TG 18:2_18:2_20:4

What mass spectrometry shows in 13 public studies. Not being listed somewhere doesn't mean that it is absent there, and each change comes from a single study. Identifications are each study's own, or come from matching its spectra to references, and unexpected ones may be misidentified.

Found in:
blood plasma (Homo sapiens)	2 studies
blood plasma (Mus musculus)	2 studies
MIA PaCa-2 cells (Homo sapiens)	1 study
PANC-1 cells (Homo sapiens)	1 study
blood (Homo sapiens)	1 study
adrenal gland (Mus musculus)	1 study
brown adipose tissue (Mus musculus)	1 study
heart (Mus musculus)	1 study
retina (Mus musculus)	1 study
inguinal adipose tissue (Mus musculus)	1 study
perigonadal adipose tissue (Mus musculus)	1 study
pancreatic tumor cancer cells (Mus musculus)	1 study
blood plasma (Rattus norvegicus)	1 study
gastrocnemius muscle (Rattus norvegicus)	1 study
heart (Rattus norvegicus)	1 study
kidney (Rattus norvegicus)	1 study
lung (Rattus norvegicus)	1 study
liver (Rattus norvegicus)	1 study

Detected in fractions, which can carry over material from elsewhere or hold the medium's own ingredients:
skeletal muscle, mitochondria (Mus musculus)	1 study
blood plasma, lipoprotein fractions (Mus musculus)	1 study

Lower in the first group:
swim training (4 weeks) vs non-swimming, in blood plasma of adult male FVB/N mice: 1.8-fold (n=6)
Fads2 knockout vs wild type, in brown adipose tissue of 8-10 week old male C57BL/6J mice: 2.1-fold (n=3)
severe transverse aortic constriction vs sham surgery, in hearts (ventricles) of adult male FVB/N mice: 2.3-fold (n=5)
8 weeks of endurance training vs sedentary control, in heart of adult male F344 rats: 1.5-fold (n=5)